# Tomm34 – Mitochondrial import receptor subunit TOM34, Rattus norvegicus

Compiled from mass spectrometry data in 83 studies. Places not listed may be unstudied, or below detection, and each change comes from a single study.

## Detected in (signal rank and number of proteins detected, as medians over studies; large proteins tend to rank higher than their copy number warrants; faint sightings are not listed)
  spermatocytes; no. 150 of 4300 (1 study)
  spermatids; no. 160 of 4200 (1 study)
  INS-1 cells; no. 420 of 5000 (1 study)
  heart primordium; no. 630 of 7200 (1 study)
  trigeminal ganglion; no. 520 of 4800 (1 study)
  Sertoli cells; no. 630 of 4400 (1 study)
  lateral septum; no. 600 of 3800 (1 study)
  testis; no. 570 of 3000 (4 studies, 540 to 640)
  primitive heart tube; no. 970 of 7100 (1 study)
  INS-1 832/13 cells; no. 660 of 3200 (1 study)
  INS-1E cells; no. 960 of 6300 (2 studies, 820 to 1100)
  neurointermediate lobe of pituitary; no. 1200 of 7400 (2 studies, 1000 to 1300)
  right atrium; no. 1000 of 5700 (1 study)
  left atrium; no. 1100 of 5600 (1 study)
  cultured neuronal cells; no. 1200 of 6300 (1 study)
  cerebellar white matter; no. 1100 of 4900 (1 study)
  RCS cells; no. 970 of 3400 (1 study)
  hippocampus; no. 1100 of 4200 (10 studies, middle half 1100 to 1200)
  left ventricle; no. 1200 of 5400 (1 study)
  nucleus accumbens; no. 1300 of 5900 (2 studies, 1200 to 1500)
  cerebral cortex; no. 1200 of 3900 (1 study)
  cardiomyocytes; no. 1100 of 3500 (4 studies, 160 to 1700)
  frontal cortex; no. 1500 of 5800 (2 studies, 1400 to 1600)
  right ventricle; no. 1400 of 5300 (1 study)
  spinal cord; no. 1500 of 5500 (4 studies, 940 to 1900)
  PC12 cells; no. 1200 of 3600 (3 studies, 530 to 1600)
  thymus; no. 1300 of 3800 (1 study)
  heart left ventricle; no. 1200 of 3400 (3 studies, 680 to 1800)
  neocortex; no. 1200 of 3300 (1 study)
  astrocytes; no. 1300 of 3700 (1 study)
  cerebellum molecular layer; no. 1600 of 5100 (1 study)
  medial amygdala; no. 1600 of 4500 (1 study)
  spleen; no. 1200 of 2600 (1 study)
  heart; no. 1600 of 4300 (8 studies, middle half 1100 to 1900)
  NR8383 cells; no. 1400 of 3600 (2 studies, 800 to 2100)
  cortical neurons; no. 1400 of 3300 (2 studies, 1000 to 1700)
  brain; no. 1400 of 3200 (9 studies, middle half 1300 to 1800)
  NR8383 macrophages; no. 880 of 1300 (1 study)
  spinal dorsal horn; no. 1100 of 1700 (1 study)
  visual cortex; no. 1200 of 1900 (1 study)
  medial prefrontal cortex; no. 1900 of 4500 (1 study)
  glomerulus; no. 2200 of 6200 (1 study)
  heart ventricle; no. 1300 of 2100 (1 study)
  cardiac fibroblasts; no. 1600 of 2800 (1 study)
  prostate; no. 1900 of 3900 (1 study)
  skeletal muscle; no. 1900 of 3400 (1 study)
  kidney tubules; no. 2500 of 5900 (1 study)
  liver; no. 2200 of 4600 (3 studies, 2200 to 3600)
  lung; no. 2900 of 7600 (2 studies, 2500 to 3200)
  kidney; no. 2600 of 6200 (4 studies, 2000 to 3000)
  oligodendrocyte precursor cells; no. 2100 of 3400 (1 study)
  bone marrow mesenchymal stromal cells; no. 4100 of 7300 (1 study)

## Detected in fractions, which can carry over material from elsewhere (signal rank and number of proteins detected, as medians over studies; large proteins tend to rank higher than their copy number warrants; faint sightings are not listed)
  INS-1E cells, cytoplasm; no. 530 of 6800 (1 study)
  brain, synaptic vesicles; no. 760 of 3200 (1 study)
  frontal cortex, synaptosomes; no. 1600 of 6700 (1 study)

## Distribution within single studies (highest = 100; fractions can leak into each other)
  testis 100, brain 27, spleen 22, skeletal muscle 14, down to liver 5
  testis 100, skeletal muscle 19, lung 14, kidney 11
  tumor cell spheroids 100, angiotumoroids 78, microvascular fragment spheroids 44
  fractions of INS-1E cells: cytoplasm 100, whole 31, membranes 3, nucleus 2

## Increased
  angiotumoroid (tumor cells plus microvascular fragments) vs microvascular fragment spheroid, in angiotumoroids of primary rat breast tumor cells co-cultured with adipose-derived microvascular fragments in low-attachment culture vs spheroids of rat adipose-derived microvascular fragments grown in low-attachment culture: 1.8x (n=4)
  3 days of differentiation vs undifferentiated myoblasts, in membrane-enriched fraction of rat L6 myoblast cell line differentiated into myotubes: 1.6x (n=3)
  7-day myotubes vs undifferentiated myoblasts, in membrane-enriched fraction of rat L6 myoblast cell line differentiated into myotubes: 2.4x (n=3)

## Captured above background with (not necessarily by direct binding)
  WT CSP-miniTurbo pull-down vs miniTurbo alone, both with biotin, in streptavidin pull-downs of biotinylated proteins from rat PC12 cells stably expressing miniTurbo constructs: quantified only in WT CSP (n=3)

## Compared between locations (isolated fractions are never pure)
  cytoplasm vs total lysate, in Rattus norvegicus INS-1E cells: 2.3x higher (n=3)
  membrane fraction vs total lysate, in Rattus norvegicus INS-1E cells: 11x lower (n=3)
  nucleus vs total lysate, in Rattus norvegicus INS-1E cells: 15x lower (n=3)
  liver vs brain, in Rattus norvegicus: 5.4x lower (n=8, technical repeats)
  right atrium vs right ventricle, in heart tissue of rats: 1.5x higher (n=3)
  leg muscle vs kidney, in Rattus norvegicus: 1.8x higher (n=4)
  testis vs liver, both fresh frozen, in Rattus norvegicus: 14x higher (n=4)
  testis vs kidney, in Rattus norvegicus: 9.4x higher (n=4)

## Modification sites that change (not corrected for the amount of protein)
  S186 phosphorylation (Q3KRD5): hyperosmotic stress vs untreated, in differentiated rat L6 myotubes: 2.2x lower (n=3)